# Cytoglobin (CYGB) in Homo sapiens

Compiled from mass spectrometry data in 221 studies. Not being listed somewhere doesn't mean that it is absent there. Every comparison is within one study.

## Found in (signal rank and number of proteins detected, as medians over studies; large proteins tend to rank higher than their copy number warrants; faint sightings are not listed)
BE(2)-C cells; no. 480 of 5400 (2 studies, 460 to 500)
neuroblastoma cells; no. 460 of 3800 (1 study)
SK-N-BE(2)-C cells; no. 530 of 4700 (1 study)
cholangiocytes; no. 700 of 7500 (1 study)
SK-N-BE(2) cells (Homo sapiens with Human alphaherpesvirus 3); no. 700 of 5600 (1 study)
MNT-1 cells; no. 740 of 5800 (2 studies, 480 to 1000)
QH cells; no. 610 of 3500 (1 study)
K029A cells; no. 840 of 6600 (1 study)
bronchial epithelial cells (Homo sapiens with Severe acute respiratory syndrome coronavirus 2); no. 830 of 5400 (1 study)
SK-N-BE(2) cells; no. 960 of 6600 (2 studies, 690 to 1200)
451Lu cells; no. 750 of 4000 (1 study)
paraganglioma; no. 740 of 3500 (1 study)
bronchial epithelial cells (Homo sapiens with Severe acute respiratory syndrome-related coronavirus); no. 950 of 5400 (1 study)
bronchial epithelial cells; no. 990 of 5500 (1 study)
myocardium; no. 790 of 2800 (1 study)
HPDE cells; no. 760 of 2500 (1 study)
pancreatic tumor; no. 1400 of 7600 (3 studies, 1400 to 1800)
adrenal medulla; no. 830 of 2400 (1 study)
synovial fibroblasts; no. 1400 of 6000 (1 study)
right atrium; no. 1300 of 5200 (2 studies, 1300 to 1400)
synovial membrane; no. 1500 of 7000 (1 study)
SH-SY5Y cells; no. 1500 of 7000 (15 studies, middle half 960 to 2500)
UPMM2 cells; no. 1100 of 3000 (1 study)
subcutaneous adipose tissue; no. 1400 of 4800 (2 studies, 970 to 1700)
skull bone marrow; no. 1300 of 4300 (1 study)
pancreatic stroma; no. 910 of 2000 (1 study)
limbal epithelial stem cells; no. 1300 of 4100 (1 study)
cultured adipocytes; no. 1600 of 6000 (1 study)
cardiac fibroblasts; no. 1400 of 3900 (1 study)
mitral valve; no. 1200 of 3000 (1 study)
bone marrow stromal cells; no. 1200 of 2800 (2 studies, 830 to 1600)
osteoblasts; no. 1900 of 7100 (1 study)
differentiated SH-SY5Y cells; no. 840 of 1300 (1 study)
coronary artery smooth muscle cells; no. 1400 of 3600 (2 studies, 1400 to 1500)
colon mucosa; no. 1700 of 4600 (2 studies, 1500 to 1900)
trophectoderm stem cells; no. 1400 of 3000 (1 study)
liver sinusoidal endothelial cells; no. 2100 of 6800 (1 study)
skeletal muscle myotubes; no. 1500 of 3400 (2 studies, 1400 to 1500)
placenta barrier model; no. 2100 of 7000 (1 study)
breast; no. 2200 of 7300 (1 study)
lentoid bodies; no. 2400 of 8700 (1 study)
pheochromocytoma cells; no. 1500 of 3600 (1 study)
lung; no. 2000 of 5800 (5 studies, 1400 to 3500)
left ventricle; no. 1900 of 5000 (5 studies, 1800 to 2600)
pelvis; no. 2000 of 5400 (1 study)
heart; no. 1500 of 3100 (2 studies, 910 to 2100)
urinary bladder; no. 1900 of 4600 (1 study)
ileum; no. 1600 of 3500 (1 study)
jejunal mucosa; no. 2200 of 6400 (1 study)
left atrium; no. 2000 of 5300 (1 study)
right atrial appendage; no. 1800 of 3900 (1 study)
vertebra; no. 2200 of 5700 (1 study)
adipose-derived stem cells; no. 1600 of 3100 (1 study)
heart left ventricle; no. 2200 of 5500 (3 studies, 2000 to 2600)
skull; no. 1900 of 4200 (2 studies, 1800 to 2100)
exocrine pancreas parenchyma; no. 1500 of 2500 (1 study)
myospheres; no. 1500 of 2500 (1 study)
LN-18 cells; no. 1400 of 2300 (1 study)
visceral adipose tissue; no. 1500 of 2500 (1 study)
cerebellum; no. 1900 of 3700 (1 study)
SNU-423 cells; no. 2500 of 6600 (1 study)
iPSC-derived retinal pigment epithelium; no. 2700 of 7600 (1 study)
bone marrow mesenchymal stem cells; no. 2000 of 4000 (1 study)
interventricular septum; no. 2300 of 5400 (1 study)
exocrine pancreas; no. 2600 of 6700 (1 study)
vertebra bone marrow; no. 2400 of 5400 (1 study)
testis; no. 2400 of 5700 (1 study)
brainstem; no. 2100 of 4000 (1 study)
rectal cancer; no. 2100 of 4000 (1 study)
colorectal tumor; no. 2600 of 6100 (3 studies, 2500 to 3900)
MEL202 R625G-DEG cells; no. 3000 of 7900 (1 study)
UPMM3 cells; no. 1900 of 3200 (1 study)
muscle-tendon tissue; no. 1800 of 3000 (1 study)
soleus muscle; no. 2000 of 3600 (1 study)
iPSC-derived macrophages; no. 2100 of 3700 (1 study)
SK-N-SH cells (Homo sapiens with Severe acute respiratory syndrome coronavirus 2); no. 2300 of 4600 (1 study)
keratinocytes; no. 2200 of 4200 (3 studies)
adrenal gland; no. 2900 of 6900 (2 studies, 2400 to 3300)
right ventricle myocardium; no. 1800 of 2600 (1 study)
HFFF-TERT fibroblasts; no. 2900 of 6900 (2 studies, 2000 to 3700)
HGEK-16 gingival keratinocytes; no. 1900 of 3100 (1 study)
thoracic aorta; no. 2900 of 6800 (1 study)
HGEK-16 gingival keratinocytes (Homo sapiens with Aggregatibacter aphrophilus with Aggregatibacter actinomycetemcomitans); no. 2000 of 3300 (1 study)
olfactory mucosa; no. 2000 of 3300 (1 study)
CuFi-5 cells; no. 2100 of 3700 (1 study)
aortic valve; no. 2200 of 3800 (1 study)
iPSC-derived neurons; no. 3100 of 7500 (2 studies, 2400 to 3700)
skin; no. 2600 of 5200 (3 studies, 1100 to 3400)
melanoma; no. 3100 of 7300 (1 study)
colon; no. 2400 of 4400 (6 studies, 1600 to 2700)
kidney; no. 2700 of 5400 (2 studies, 2500 to 2900)
iPSC-derived myoblasts; no. 2700 of 5700 (1 study)
myotubes; no. 2500 of 4800 (1 study)
breast tumor; no. 3000 of 6700 (1 study)
neurons; no. 2800 of 5800 (1 study)
meibomian gland carcinoma cells; no. 2300 of 3800 (1 study)
pancreas; no. 3000 of 6400 (3 studies, 1100 to 3200)
liver; no. 2700 of 5300 (6 studies, 2100 to 3700)
pancreatic neuroendocrine neoplasm; no. 3100 of 7000 (1 study)
HFFF-TERT fibroblasts (Homo sapiens with Vaccinia virus); no. 3200 of 6900 (2 studies, 2300 to 4000)
lung tumor; no. 3100 of 6600 (3 studies, 3000 to 4300)
liver metastasis; no. 3200 of 7000 (1 study)
pelvis bone marrow; no. 2900 of 5500 (1 study)
kidney cortex; no. 3100 of 6200 (1 study)
SNU-387 cells; no. 3200 of 6300 (2 studies, 2000 to 4300)
frontal cortex; no. 3000 of 5500 (2 studies, 2600 to 3300)
HGEK-16 gingival keratinocytes (Homo sapiens with Aggregatibacter aphrophilus); no. 2300 of 3300 (1 study)
skin fibroblasts; no. 3300 of 6800 (2 studies, 3000 to 3600)
HFFF-TERT fibroblasts (Homo sapiens with human cytomegalovirus); no. 3100 of 5800 (1 study)
iPSC-derived dopaminergic neurons; no. 3800 of 8800 (1 study)
fibroblasts (Homo sapiens with human cytomegalovirus); no. 3300 of 6600 (1 study)
HFF-1 cells; no. 3300 of 6500 (2 studies, 2100 to 4500)
substantia nigra; no. 3000 of 5200 (1 study)
dermal fibroblasts; no. 3200 of 5700 (4 studies, 1000 to 4700)
LM2 cells; no. 3500 of 7100 (1 study)
MDA-MB-231 cells; no. 3000 of 4700 (3 studies, 2900 to 4900)
hepatic stellate cells; no. 3500 of 6400 (1 study)
colon organoids; no. 3800 of 7400 (1 study)
temporal artery; no. 2900 of 4200 (1 study)
pancreatic islets; no. 3700 of 6900 (1 study)
transplanted colon organoids; no. 3700 of 6700 (1 study)
cancer-associated fibroblasts; no. 3600 of 6400 (1 study)
articular chondrocytes; no. 3800 of 7200 (1 study)
Hep3B2.1-7 cells; no. 3700 of 6600 (1 study)
mesenchymal stem cells; no. 3600 of 6300 (1 study)
induced neurons; no. 4000 of 7600 (3 studies, 2400 to 4300)
medulloblastoma; no. 4200 of 8200 (1 study)
HMC3 cells; no. 4200 of 8200 (1 study)
medulloblastoma tumor; no. 4300 of 8300 (1 study)
colon goblet cells; no. 3900 of 6800 (1 study)
choroid plexus organoids; no. 3800 of 6300 (1 study)
kidney tubules; no. 3400 of 5000 (1 study)
cerebral cortex; no. 3600 of 5500 (1 study)
HFFF2 cells (Homo sapiens with Human betaherpesvirus 5); no. 4100 of 6800 (1 study)
kidney tubular epithelial cells; no. 4800 of 9200 (1 study)
double-positive cells; no. 3800 of 5800 (1 study)
kidney tubulointerstitium; no. 4100 of 6800 (1 study)
HFFF-TERT fibroblasts (Homo sapiens with Human betaherpesvirus 5); no. 4400 of 7800 (1 study)
MAST109 cells; no. 4700 of 8700 (1 study)
PSN1 cells; no. 4800 of 8900 (1 study)
low-grade serous ovarian carcinoma cell lines; no. 3800 of 5500 (1 study)
telencephalic organoids; no. 4000 of 5900 (1 study)
Merkel cell carcinoma xenograft tumor (Homo sapiens with Mus musculus); no. 5500 of 11000 (1 study)
KCNR cells; no. 4900 of 8700 (1 study)
prefrontal cortex; no. 4900 of 8500 (1 study)
WM239A cells; no. 4600 of 7200 (1 study)
ovarian tumor; no. 4700 of 7300 (3 studies, 3000 to 4800)
retinal pigment epithelium; no. 4700 of 7100 (1 study)
valve interstitial cells; no. 5200 of 7600 (1 study)
head and neck squamous cell carcinoma tumor; no. 5800 of 9200 (1 study)
PANC-1 cells; no. 5900 of 8600 (1 study)
Huh7 cells; no. 6300 of 9000 (2 studies, 5700 to 6800)

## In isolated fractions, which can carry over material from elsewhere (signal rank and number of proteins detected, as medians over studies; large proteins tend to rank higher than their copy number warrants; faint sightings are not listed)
BEAS-2B cells, cytoplasm; no. 300 of 3800 (1 study)
HPDE cells, culture medium; no. 320 of 2000 (1 study)
neuroblastoma xenograft, plasma membrane; no. 540 of 4500 (1 study)
neuroblastoma tumoroids, culture medium; no. 330 of 1200 (1 study)
SK-N-BE(2)-C cells, plasma membrane; no. 1300 of 4900 (1 study)
engineered vascular tissue, soluble extract; no. 1900 of 8100 (1 study)

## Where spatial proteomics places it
cytosol; SGBS preadipocytes

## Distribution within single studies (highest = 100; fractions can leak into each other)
autonomic ganglia cancer cell lines 100, skin cancer cell lines 30, thyroid cancer cells 5, soft tissue cancer cell lines 4, down to kidney cancer cell lines 3
CAL-51 cells 100, HCC1143 cells 25, T47D cells 17, HCC1419 cells 16, down to BT-20 cells 13
MDA-MB-231 cells 100, HCC1599 cells 98, HCC1937 cells 34, BT-549 cells 31, down to SUM185PE cells 15
SK-MEL-1 cells 100, G-361 cells 73, SH-4 cells 42, RPMI-7951 cells 5, down to A375 cells 1
MHH-CALL-4 cells 100, SUP-B15 cells 76, COG-LL-394h cells 67, NALL-1 cells 63, down to MOLT-3 cells 3
stromal vascular fraction 100, white adipose tissue 65, adipocytes 11

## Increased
osteogenic induction for 14 days vs growth medium (day 0), mock control cells, in human ASC/TERT1 adipose-derived mesenchymal stem cells carrying an empty vector: 2× (n=3)
conversion into adipocyte-like cells vs non-converted fibroblasts, in normal human dermal fibroblasts cultured in vitro: 2× (n=6)
embryoid body differentiation vs undifferentiated stem cells, in embryoid bodies differentiated from human H9 embryonic stem cells vs human H9 embryonic stem cells: 1.4× (n=3)
embryoid body differentiation vs undifferentiated stem cells, in embryoid bodies differentiated from human HS980 embryonic stem cells vs human HS980 embryonic stem cells: 1.5× (n=3)
serum starvation (0.01% FBS, 1 day) vs complete medium, in proliferative early-passage human IMR90 lung fibroblasts: 2.7× (n=3)
Ngn2-induced neurons (18 days) vs hiPSCs, in human hiPSC-derived Ngn2-induced neurons vs human hiPSCs: 4.9× (n=2)
day 7 of neuronal induction vs undifferentiated iPSCs, in human iPSC-derived cells carrying doxycycline-inducible NGN2, cultured feeder-free: 20× (n=3)
day 14 of neuronal induction vs undifferentiated iPSCs, in human iPSC-derived cells carrying doxycycline-inducible NGN2, cultured feeder-free: 15× (n=3)
day 3 vs day 0 of doxycycline-induced NGN3 differentiation, in human NGN3-inducible iPSC-derived neurons (NGN3m line) differentiated in culture: quantified only in Day 3 (n=3)
day 34 vs day 22 of differentiation, in kidney organoids differentiated from human induced pluripotent stem cells: 2.6× (n=3)
cisplatin-resistant vs cisplatin-sensitive, in human MDA-MB-231 triple-negative breast cancer cells: 2.2× (n=3)
cisplatin-resistant vs cisplatin-sensitive, in human MDA-MB-231 triple-negative breast cancer cells: 1.9× (n=3)
ALKAL2 with lorlatinib vs ALKAL2 alone, 24 h, in human NB1 neuroblastoma cells: 1.3× (n=2)
RMC-7977 (168 h) vs DMSO, in human PANC-1 pancreatic cancer cells: 1.8× (n=3)
pancreatic ductal adenocarcinoma vs normal, in formalin-fixed paraffin-embedded pancreas tissue from people: 2.2× (n=9)
day 8 vs day 0 of neuronal induction, 2D culture, in human ReNcell neural stem cells differentiated into neurons: 1.5× (n=2)
day 18 vs day 0 of neuronal induction, 2D culture, in human ReNcell neural stem cells differentiated into neurons: 2× (n=2)
FT671 vs DMSO, undifferentiated, in human SH-SY5Y neuroblastoma cells: 1.9× (n=3)
early-onset Alzheimer's disease vs age-matched cognitively unimpaired younger controls, in post-mortem middle temporal lobe grey matter from human donors: 1.6× (n=11)

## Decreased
adrenocortical tumour vs normal adrenal tissue, in adrenal gland tissue from children: 2.1× (n=32)
triple-negative breast tumor vs matched adjacent non-tumor tissue, in surgically resected breast tissue from patients with triple-negative breast cancer: 1.7× (n=9)
colorectal cancer tumor vs adjacent normal tissue, in colon tissue from colorectal cancer patients: 1.6× (n=45)
colorectal adenocarcinoma vs matched benign colonic mucosa, in colorectal adenocarcinoma tissue of colorectal cancer patients vs colonic mucosa of colorectal cancer patients: 1.5× (n=15)
rosiglitazone vs solvent control, in adipocytes differentiated in culture from stromal vascular fraction cells of human subcutaneous adipose tissue: 2.1× (n=7)
neoplastic parenchyma vs histologically healthy acinar parenchyma, in microdissected parenchymal regions of pancreas from pancreatic ductal adenocarcinoma patients: 2.3× (n=9)
follistatin vs untreated, in human embryonic stem cell-derived skeletal muscle myotubes (GENEA016 line) differentiated in culture: 1.8× (n=3)
replicative senescence vs proliferative cells, in human IMR90 lung fibroblasts: 2.2× (n=4)
replicative senescence vs proliferative, in human IMR90 lung fibroblasts: 1.8× (n=4)
iPSC 201B7 vs parental dermal fibroblasts, in human induced pluripotent stem cells 201B7 vs human dermal fibroblasts HDF1388 in culture: quantified only in Fibroblasts (n=3)
day 5 vs day 3 of doxycycline-induced NGN3 differentiation, in human NGN3-inducible iPSC-derived neurons (NGN3m line) differentiated in culture: 1.7× (n=3)
HSV-1 (MOI 1, 5 days) vs mock infection, in human iPSC-derived (KOLF2.1J) neurons differentiated for 21 days: 1.8× (n=3)
HSV-1 (MOI 5, 5 days) vs mock infection, in human iPSC-derived (KOLF2.1J) neurons differentiated for 21 days: 1.8× (n=3)
chronic BRAF-inhibitor resistant vs parental, both DMSO-treated, in human K029A melanoma cells: 32× (n=3)
lymphocyte-rich hepatocellular carcinoma vs adjacent normal tissue, in formalin-fixed paraffin-embedded liver tissue from patients with hepatocellular carcinoma: 1.6× (n=13)
lung tumor vs normal tumor-adjacent tissue, in lung tissue of non-small cell lung cancer patients: 1.6× (n=25)
IGF1 supplementation vs none, day 5 of differentiation, in primary human myotubes differentiated in culture from skeletal muscle myoblasts in serum-free medium: 1.6× (n=4)
IGF1 supplementation vs none, day 7 of differentiation, in primary human myotubes differentiated in culture from skeletal muscle myoblasts in serum-free medium: 1.6× (n=4)
IGF1 supplementation vs none, day 8 of differentiation, in primary human myotubes differentiated in culture from skeletal muscle myoblasts in serum-free medium: 2.5× (n=4)
IGF1 supplementation vs none, day 9 of differentiation, in primary human myotubes differentiated in culture from skeletal muscle myoblasts in serum-free medium: 3× (n=4); this study has 2 more such comparisons
day 120 vs day 40 in hSYN1::dTomato+ neurons, in hSYN1::dTomato-positive cells FACS-sorted from telencephalic organoids grown from human H9 dual reporter stem cells: 1.6× (n=3)
day 18 vs day 0 of neuronal induction, 3D culture, in human ReNcell neural stem cells differentiated into neurons: 1.7× (n=2)
12 h after enzymatic dissociation vs undissociated monolayer, in human induced pluripotent stem cell-derived retinal pigment epithelium monolayers: 1.3× (n=3)
48 h after enzymatic dissociation vs undissociated monolayer, in human induced pluripotent stem cell-derived retinal pigment epithelium monolayers: 1.7× (n=3)
rosiglitazone vs DMSO (4 days), in in vitro differentiated human SGBS adipocytes: 2× (n=4)
10 µM TBBPA vs DMSO (4 days), in in vitro differentiated human SGBS adipocytes: 1.9× (n=4)
10 µM TBBPS vs DMSO (4 days), in in vitro differentiated human SGBS adipocytes: 2.4× (n=4)
10 µM TCBPS vs DMSO (4 days), in in vitro differentiated human SGBS adipocytes: 1.9× (n=4); this study has 5 more such comparisons
differentiated vs undifferentiated, wild type, in human SH-SY5Y neuroblastoma cells: 2.8× (n=3)
heterozygous USP7 knockout vs wild type, undifferentiated, in human SH-SY5Y neuroblastoma cells: 1.6× (n=3)
retinoic acid in 10% FBS for 6 days vs undifferentiated, in human SH-SY5Y neuroblastoma cells: 1.6× (n=3)
retinoic acid in 3% FBS for 6 days vs undifferentiated, in human SH-SY5Y neuroblastoma cells: 1.6× (n=3)
differentiation for 10 days vs undifferentiated, wild type, in human SH-SY5Y neuroblastoma cells: quantified only in WT undifferentiated (n=3)
7 days after wounding vs 1 day after wounding, in full-thickness skin biopsies from leg wounds of healthy older adults: 1.4× (n=14)
day 60 vs day 40, in intact dorsal forebrain-enriched telencephalic organoids grown from human H9 embryonic stem cells: 1.4× (n=3)

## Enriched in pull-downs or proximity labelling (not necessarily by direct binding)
673A-MA probe pull-down vs DMSO no-probe control, in streptavidin pull-downs from human cells with doxycycline-induced NRAS Q61R expression after 14 days of senescence induction: 5.7× (n=4)
3D spheres enriched for cancer stem cells vs adherent 2D culture, in primary high-grade serous ovarian cancer cells derived from patient ascites and cultured ex vivo: 2.8× (n=10)
TurboID-MAFG proximity labeling vs TurboID-NLS control, in streptavidin pull-downs of biotinylated proteins from human WM164 melanoma cells expressing TurboID: 3.5× (n=3)

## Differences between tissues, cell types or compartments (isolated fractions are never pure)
primary adipocytes vs stromal vascular fraction, in Homo sapiens: 8.9× lower (n=7)
immortalized HCMEC/D3 cells vs primary HBMVEC, in Homo sapiens: 12× higher (n=3)
hSYN1::dTomato+ neurons vs SOX2::EGFP+ progenitors at day 40, in Homo sapiens: 2.2× higher (n=3)
islets vs exocrine tissue, non-pregnant, in Homo sapiens: 1.6× lower (n=6)
fibroblast-like synoviocytes vs mesenchymal stromal cells, in Homo sapiens: 14× higher (n=5)
extracellular vesicles vs whole cell lysate, in Homo sapiens trophectoderm stem cells: 1.6× higher (n=6)